# Fatty acids, oxylipins and bile acids in human cerebrospinal fluid from patients with secondary progressive multiple sclerosis before neural stem cell transplantation

Cerebrospinal fluid was obtained by lumbar puncture from people with secondary progressive multiple sclerosis at the start of the run-in period of a phase I trial of intracerebroventricular allogeneic human neural stem cell transplantation, before any treatment. A negative-mode LC-MS method aimed at free fatty acids, oxidized fatty acid mediators (oxylipins) and bile acids was applied to a solvent extract.

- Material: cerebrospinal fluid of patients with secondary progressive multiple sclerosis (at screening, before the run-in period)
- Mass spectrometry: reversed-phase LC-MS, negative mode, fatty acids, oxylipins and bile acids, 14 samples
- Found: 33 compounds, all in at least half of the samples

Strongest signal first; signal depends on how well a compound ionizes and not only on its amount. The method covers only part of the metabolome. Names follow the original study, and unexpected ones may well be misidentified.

Docosahexaenoic acid; Palmitic acid; Arachidonic acid; Myristic acid; Stearic acid; Deoxycholic acid; Pentadecanoic acid; Oleic acid; 12,13-DiHOME; 9,10-DiHOME; Glycochenodeoxycholic acid: detected in 13 of 14; Lauric acid; 13-HODE; Glycocholic acid; 9-HODE; Cholic acid; Chenodeoxycholic acid: detected in 11 of 14; Linoleic acid; Decanoic acid; Arachidic acid; Glycodeoxycholic acid: detected in 13 of 14; 13-OxoODE; 9-OxoODE; Eicosapentaenoic acid.
LTB4; Taurocholic acid: detected in 12 of 14; 15(S)-HEPE; Glycoursodeoxycholic acid: detected in 10 of 14; Heptadecanoic acid: detected in 10 of 14; Ursodeoxycholic acid: detected in 7 of 14; Taurochenodeoxycholic acid: detected in 7 of 14; Docosapentaenoic acid: detected in 7 of 14; Prostaglandin E2: detected in 9 of 14.

Docosahexaenoic and arachidonic acids, both enriched in brain membranes, rank high alongside palmitic, myristic and stearic acids. Linoleate-derived oxylipins (12,13- and 9,10-DiHOME, 9- and 13-HODE and their oxo forms) are detected, as are primary, secondary and glycine- or taurine-conjugated bile acids, which largely originate from the circulation. Small admixture of blood during lumbar puncture could contribute to the fatty acid and bile acid signals.